## set5 Histone-lysine N-methyltransferase set5, Schizosaccharomyces pombe

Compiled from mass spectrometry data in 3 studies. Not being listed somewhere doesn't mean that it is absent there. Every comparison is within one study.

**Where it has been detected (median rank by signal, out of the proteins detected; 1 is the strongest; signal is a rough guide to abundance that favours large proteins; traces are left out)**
• cultured cells | #2300 of 3600 (1 study)

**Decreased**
• phosphate-free medium for 8 h vs before starvation — Schizosaccharomyces pombe whole-cell lysates — 1.3-fold
• phosphate-free medium for 12 h vs before starvation — Schizosaccharomyces pombe whole-cell lysates — 1.5-fold
• phosphate-free medium for 24 h vs before starvation — Schizosaccharomyces pombe whole-cell lysates — 1.5-fold
• phosphate starvation for 12 h vs phosphate-replete medium — culture medium of Schizosaccharomyces pombe cells grown in defined synthetic medium for 12 h — 1.9-fold (n=3)